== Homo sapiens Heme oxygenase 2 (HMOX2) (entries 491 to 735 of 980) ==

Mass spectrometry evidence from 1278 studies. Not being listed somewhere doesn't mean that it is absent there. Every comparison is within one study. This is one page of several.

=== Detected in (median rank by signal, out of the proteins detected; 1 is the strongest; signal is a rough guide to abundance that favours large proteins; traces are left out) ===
LGG275 astrocytoma cells  no. 1800 of 5300 (1 study)
92-1 cells  no. 1300 of 2900 (1 study)
synovial fibroblasts  no. 1600 of 4100 (2 studies, 1100 to 2100)
OMM2.5 cells  no. 1400 of 3400 (1 study)
renal proximal tubular epithelial cells  no. 2200 of 7500 (1 study)
midbrain organoids  no. 1600 of 4400 (2 studies, 1600 to 1700)
parietal cortex  no. 1500 of 3700 (1 study)
KMS-34 cells  no. 1700 of 4700 (1 study)
astrocytes  no. 1700 of 4800 (2 studies, 980 to 2500)
KG-1a cells  no. 1900 of 6000 (1 study)
stratum corneum  no. 1500 of 3500 (1 study)
UM-UC-3 cells  no. 1600 of 4100 (2 studies, 1400 to 1800)
Caki-2 cells  no. 1400 of 3300 (1 study)
kidney cortex  no. 1700 of 4600 (2 studies, 1500 to 1900)
hCMEC/D3 cells  no. 1900 of 5500 (2 studies, 1600 to 2100)
cerebral organoids  no. 2000 of 6100 (6 studies, 1000 to 2400)
ERα-CALUX cells  no. 1800 of 4700 (1 study)
ovarian clear cell carcinoma cells  no. 2000 of 6100 (1 study)
SUP-T1 cells  no. 1300 of 2700 (2 studies, 1300 to 1400)
mesenchymal stem cells  no. 1800 of 4800 (4 studies, 1000 to 1900)
RMG-1 cells  no. 1300 of 2500 (1 study)
primary hepatocytes  no. 1900 of 5400 (2 studies, 1800 to 1900)
alveolar type 2 epithelial cells  no. 1300 of 2600 (1 study)
cardiac fibroblasts  no. 1500 of 3200 (2 studies, 1200 to 1700)
colon goblet cells  no. 2100 of 6800 (1 study)
mobilized peripheral blood CD34+ cells  no. 2400 of 8300 (1 study)
iPSC-derived cardiac cells  no. 2100 of 6800 (1 study)
pancreatic tumor epithelium  no. 1500 of 3200 (1 study)
Ewing sarcoma cells  no. 2200 of 7300 (1 study)
Kasumi-1 cells  no. 2000 of 5900 (1 study)
spleen  no. 1500 of 3200 (1 study)
MDA-MB-436 cells  no. 1100 of 1600 (1 study)
LUHMES cells  no. 1800 of 4700 (2 studies, 1600 to 2000)
SEM cells  no. 2400 of 8100 (1 study)
stem cell-derived cardiomyocyte aggregates  no. 1700 of 4000 (1 study)
NCI-H1568 cells  no. 2200 of 7200 (1 study)
meibomian gland carcinoma cells  no. 1600 of 3800 (1 study)
giant cell tumor of bone cells  no. 2200 of 7000 (1 study)
colon cancer cells  no. 2100 of 6100 (1 study)
olfactory bulb  no. 1400 of 2700 (1 study)
intrahepatic cholangiocarcinoma cell lines  no. 1400 of 2700 (1 study)
RPTEC/TERT1 cells  no. 1700 of 4000 (1 study)
ML-2 cells  no. 2000 of 5800 (1 study)
medulloblastoma tumor  no. 2400 of 8300 (1 study)
oral squamous cell carcinoma tissue  no. 1100 of 1700 (1 study)
meninges  no. 1300 of 2400 (1 study)
KURAMOCHI cells  no. 1900 of 5100 (1 study)
tumor  no. 2100 of 6200 (1 study)
SK-MEL-239 cells  no. 1800 of 4700 (1 study)
mesangial cells  no. 2200 of 6800 (1 study)
OCI-AML2 cells  no. 2100 of 6100 (1 study)
right atrial appendage  no. 1700 of 3900 (1 study)
CHLA-266 cells  no. 1400 of 2700 (1 study)
cardiac microtissue  no. 1600 of 3300 (1 study)
SW480 and SW620 cells  no. 1600 of 3700 (1 study)
Huh7 cells (Homo sapiens with SARS coronavirus)  no. 2200 of 6500 (1 study)
Purkinje cells  no. 1600 of 3400 (1 study)
HaCaT cells  no. 2100 of 5800 (5 studies, 670 to 2300)
SET-2 cells  no. 2100 of 5900 (1 study)
SK-BR-3 cells  no. 2000 of 5600 (3 studies, 1200 to 2300)
ovarian tumor  no. 2300 of 7300 (3 studies, 1900 to 2500)
embryoid bodies  no. 2300 of 7200 (1 study)
MAST109 cells  no. 2500 of 8700 (1 study)
HPNE cells  no. 1900 of 4900 (1 study)
MEG-01 cells  no. 2300 of 7300 (2 studies, 2300 to 2400)
H460 cells  no. 1900 of 4800 (2 studies, 1100 to 2700)
Flp-In 293 cells  no. 2400 of 7700 (1 study)
hepatocytes  no. 1800 of 4100 (7 studies, 1200 to 1800)
BJ fibroblasts  no. 1400 of 2500 (1 study)
SGBS preadipocytes  no. 1400 of 2600 (1 study)
HaCaT cells (Homo sapiens with Human alphaherpesvirus 1)  no. 2100 of 5800 (1 study)
LPS141 cells  no. 2200 of 6600 (1 study)
PEER cells  no. 1600 of 3400 (1 study)
pancreas  no. 1600 of 3600 (4 studies, 1500 to 2300)
MKN cells  no. 1300 of 2200 (1 study)
IGROV1 cells  no. 2000 of 5200 (1 study)
CFPAC-1 cells  no. 1300 of 2200 (2 studies, 1200 to 1400)
THP-1 cells  no. 1900 of 4800 (17 studies, middle half 1500 to 2500)
myospheres  no. 1400 of 2500 (1 study)
epithelium overlying fibroblastic foci  no. 1400 of 2500 (1 study)
myoblasts  no. 1400 of 2700 (2 studies, 1000 to 1900)
medulloblastoma  no. 2400 of 7700 (2 studies, 2400 to 2500)
induced regulatory T cells  no. 1700 of 3500 (1 study)
craniopharyngioma  no. 1700 of 3600 (1 study)
brainstem  no. 1800 of 4000 (1 study)
melanoma  no. 2200 of 6100 (2 studies)
pancreatic neuroendocrine neoplasm  no. 2400 of 7000 (1 study)
iPSC-derived neurons  no. 2300 of 6800 (6 studies, 2000 to 2800)
low-density neutrophils  no. 1600 of 3200 (1 study)
IMR-90 cells  no. 2500 of 7500 (1 study)
SH-SY5Y cells  no. 2500 of 7500 (12 studies, middle half 2000 to 2700)
hepatocyte spheroids  no. 1600 of 3200 (3 studies, 1500 to 1800)
sputum  no. 1300 of 2000 (1 study)
2102Ep cells  no. 1600 of 3200 (1 study)
brainstem organoids  no. 1600 of 3000 (1 study)
U-87 MG cells  no. 2600 of 7900 (2 studies, 2000 to 3200)
MOLT-4 cells  no. 2200 of 5600 (2 studies, 2000 to 2300)
exocrine pancreas parenchyma  no. 2200 of 5900 (1 study)
A549 cells (Homo sapiens with Influenza B virus)  no. 2100 of 5300 (1 study)
neural stem cells  no. 2700 of 8400 (2 studies, 2600 to 2700)
blood neutrophils  no. 1800 of 3900 (6 studies, 1100 to 2200)
VM-Cub-1 cells  no. 1400 of 2400 (1 study)
induced neurons  no. 2200 of 5900 (5 studies, 1500 to 2700)
honeycomb cyst airway  no. 1700 of 3500 (1 study)
HepaRG cells  no. 1300 of 2000 (2 studies, 1100 to 1500)
skin fibroblasts  no. 1900 of 4300 (8 studies, middle half 1800 to 2200)
fibroblasts  no. 2200 of 5700 (6 studies, 1100 to 2900)
skeletal muscle  no. 1600 of 3200 (3 studies, 1200 to 2200)
LNCaP cells  no. 2300 of 6000 (7 studies, 1100 to 4000)
amnion  no. 1300 of 2100 (1 study)
adrenal gland  no. 2400 of 6900 (2 studies, 2200 to 2600)
cytotrophoblast progenitor cells  no. 1600 of 2900 (1 study)
OPM-2 cells  no. 2700 of 8100 (1 study)
metastatic pancreatic ductal adenocarcinoma tumor  no. 2500 of 7000 (1 study)
LM2 cells  no. 2500 of 7400 (1 study)
pancreatic duct-like organoids  no. 2100 of 5200 (2 studies, 2000 to 2300)
subcutaneous adipose tissue  no. 2100 of 4800 (2 studies, 760 to 3400)
MKL-1 cells (Homo sapiens with Merkel cell polyomavirus)  no. 1900 of 3900 (1 study)
P12-ICHIKAWA cells  no. 1700 of 3300 (1 study)
exocrine pancreas  no. 2300 of 5800 (2 studies, 2100 to 2500)
QBI-293 cells  no. 2500 of 7000 (1 study)
HEL92.1.7 cells  no. 2300 of 5800 (1 study)
THP-1 cells (Homo sapiens with Semliki Forest virus)  no. 2100 of 4900 (1 study)
iPSC-derived astrocytes  no. 2500 of 6800 (4 studies, 1400 to 3200)
cardiac organoids  no. 2200 of 5200 (2 studies, 2100 to 2300)
colon mucosa  no. 2000 of 4200 (3 studies, 1900 to 2000)
motor cortex  no. 1700 of 3000 (1 study)
breast  no. 2300 of 5900 (3 studies, 1500 to 3200)
pancreatic β-like cell spheroids  no. 1500 of 2400 (1 study)
Tig120 fibroblasts  no. 1800 of 3500 (1 study)
transplanted colon organoids  no. 2100 of 4700 (1 study)
skin tumor  no. 2500 of 6500 (1 study)
pancreatic stroma  no. 2300 of 5300 (1 study)
uterine fluid  no. 1500 of 2400 (1 study)
intermediate monocytes  no. 2000 of 4100 (1 study)
visceral adipose tissue  no. 1500 of 2500 (1 study)
jejunal mucosa  no. 2500 of 6400 (1 study)
SW48 cells  no. 1800 of 3400 (1 study)
PNT1A cells  no. 2300 of 5300 (1 study)
H4 neuroglioma cells  no. 1800 of 3500 (1 study)
left ventricle myocardium  no. 1600 of 2700 (2 studies, 1400 to 1900)
patient-derived glioblastoma cells  no. 2000 of 4100 (1 study)
skeletal muscle myotubes  no. 1800 of 3400 (2 studies, 1300 to 2400)
MDA-MB-231-LM2 cells  no. 2400 of 5600 (1 study)
SUIT-2 cells  no. 1600 of 2500 (1 study)
iPSC-derived cardiomyocyte differentiation culture  no. 2100 of 4400 (1 study)
colon  no. 2100 of 4400 (5 studies, 1700 to 2400)
placenta  no. 1600 of 2500 (1 study)
LN-18 cells  no. 1500 of 2300 (1 study)
left atrial appendage  no. 1500 of 2200 (1 study)
lymphoma cell lines  no. 3100 of 9100 (1 study)
triple-negative breast cancer cells  no. 1500 of 2300 (1 study)
colon organoids  no. 2400 of 5400 (2 studies, 2300 to 2500)
HT-1080 cells  no. 2300 of 5000 (5 studies, 1700 to 2400)
BJ-5ta cells  no. 2600 of 6400 (1 study)
ES-2 cells  no. 2300 of 4800 (1 study)
C-28/I2 cells  no. 2000 of 3800 (1 study)
iPSC-derived cortical neurons  no. 2400 of 5500 (2 studies, 1900 to 2900)
NCI-H292 cells  no. 2500 of 6000 (1 study)
Burkitt lymphoma tumor  no. 2300 of 4900 (1 study)
NIH:OVCAR-3 cells  no. 2300 of 4900 (1 study)
thyroid gland  no. 2100 of 4100 (2 studies, 1900 to 2300)
Hep3B2.1-7 cells  no. 2700 of 6600 (1 study)
iPSC-derived macrophages  no. 2200 of 4500 (4 studies, 1700 to 4200)
U251 cells  no. 2700 of 6600 (2 studies, 2300 to 3100)
BT40 cells  no. 2200 of 4600 (1 study)
WaGa cells (Homo sapiens with Merkel cell polyomavirus)  no. 2100 of 4200 (1 study)
urine  no. 1600 of 2300 (1 study)
myoblasts (Homo sapiens with Zika virus)  no. 1900 of 3300 (1 study)
HFF-1 cells (Homo sapiens with Monkeypox virus)  no. 1800 of 3000 (1 study)
iPSC-derived cardioids  no. 2300 of 4600 (1 study)
UPMM3 cells  no. 1900 of 3200 (1 study)
CD34+ hematopoietic stem/progenitor cells  no. 2800 of 7000 (1 study)
fibroblasts (Homo sapiens with Murine respirovirus)  no. 2900 of 7300 (1 study)
lung adenocarcinoma cells  no. 2800 of 7100 (2 studies, 2700 to 2900)
DAOY cells  no. 2600 of 5900 (2 studies, 2300 to 2900)
NCI-H23 cells  no. 2600 of 6100 (2 studies, 2400 to 2800)
PeTa cells  no. 2100 of 3700 (1 study)
SK-N-SH cells (Homo sapiens with West Nile virus)  no. 1900 of 3200 (1 study)
LP-1 cells  no. 3100 of 8100 (1 study)
CaOV3 cells  no. 2400 of 5000 (1 study)
occipital cortex  no. 2100 of 3800 (1 study)
UT-7 cells  no. 2600 of 5900 (1 study)
NT2-D1 cells  no. 2400 of 4800 (1 study)
THP-1 cells (Homo sapiens with Mycobacterium marinum)  no. 1900 of 3100 (1 study)
HFF cells infected with parasites (Toxoplasma gondii with Homo sapiens)  no. 2200 of 4000 (1 study)
HD-MB03 cells  no. 2300 of 4300 (2 studies, 2200 to 2400)
myocardium  no. 1800 of 2800 (1 study)
liver metastasis  no. 2900 of 7000 (1 study)
pancreatic islets  no. 2400 of 4700 (3 studies, 2000 to 3000)
pancreatic ductal adenocarcinoma xenograft (Homo sapiens with Mus musculus)  no. 1800 of 2800 (1 study)
rectal cancer  no. 2200 of 4000 (1 study)
SK-N-SH cells (Homo sapiens with Japanese encephalitis virus)  no. 2000 of 3200 (1 study)
UPMD2 cells  no. 2000 of 3200 (1 study)
ALL-SIL cells  no. 2000 of 3300 (1 study)
soleus muscle  no. 2400 of 4700 (2 studies, 1700 to 3100)
cartilage chondrocytes  no. 1900 of 3100 (1 study)
teratoma  no. 2100 of 3400 (1 study)
jejunal enteroids  no. 2900 of 6700 (1 study)
KARPAS-45 cells  no. 2100 of 3400 (1 study)
H9 embryonic stem cells  no. 2400 of 4600 (1 study)
pheochromocytoma cells  no. 2200 of 3600 (1 study)
iPS cells  no. 2200 of 3800 (4 studies, 1900 to 2300)
adipose-derived stem cells  no. 2000 of 3100 (1 study)
macrophages  no. 2200 of 3600 (2 studies, 2100 to 2300)
blood platelets  no. 2300 of 4100 (1 study)
SK-N-SH cells  no. 2100 of 3300 (1 study)
sonicate fluid  no. 1900 of 2700 (1 study)
OVSAHO cells  no. 2600 of 5000 (1 study)
aortic valve  no. 2300 of 3800 (1 study)
iPSC-derived podocytes  no. 2100 of 3400 (1 study)
bone marrow mesenchymal progenitor cells  no. 2200 of 3500 (1 study)
placental villi  no. 2100 of 3200 (1 study)
articular chondrocytes  no. 3200 of 7200 (1 study)
Merkel cell carcinoma xenograft tumor (Homo sapiens with Mus musculus)  no. 3800 of 11000 (1 study)
COR-L24 cells  no. 3400 of 8500 (1 study)
iPSC-derived retinal pigment epithelium  no. 3300 of 7600 (1 study)
imBMEP-A cells  no. 2200 of 3500 (1 study)
iPSC-derived midbrain progenitor cells  no. 3100 of 6700 (1 study)
placental villi (Homo sapiens with Zika virus)  no. 2100 of 3200 (1 study)
LOUCY cells  no. 2300 of 3600 (1 study)
colon submucosa/wall  no. 2100 of 3000 (1 study)
aortic smooth muscle cells  no. 2800 of 5300 (1 study)
temporal lobe  no. 2400 of 3800 (1 study)
IMR-32 cells  no. 2200 of 3200 (1 study)
skin-derived mast cells  no. 2500 of 4100 (1 study)
vertebra  no. 3100 of 5700 (1 study)
brain organoids (Homo sapiens with Oropouche virus)  no. 2900 of 5200 (1 study)
skull  no. 3000 of 5100 (1 study)
kidney organoids  no. 2700 of 4200 (1 study)
skull bone marrow  no. 2700 of 4300 (1 study)
temporal artery  no. 2700 of 4200 (1 study)
kidney tubules  no. 3000 of 5000 (1 study)
ovarian carcinoma  no. 2800 of 4400 (1 study)
mammary xenograft tumor (Homo sapiens with Mus musculus)  no. 3800 of 8100 (1 study)
thoracic aorta  no. 3600 of 6800 (1 study)
blastocyst  no. 3400 of 5800 (1 study)
anterior lens capsule  no. 3300 of 5500 (1 study)
TIG-3 cells  no. 3600 of 6700 (1 study)
pelvis  no. 3400 of 5400 (1 study)
colorectal adenoma  no. 3300 of 5200 (2 studies, 3100 to 3500)
dental pulp stem cells  no. 3000 of 4400 (1 study)
vertebra bone marrow  no. 3400 of 5400 (1 study)
MDA-MB-468 cells  no. 5100 of 11000 (1 study)
pelvis bone marrow  no. 3700 of 5500 (1 study)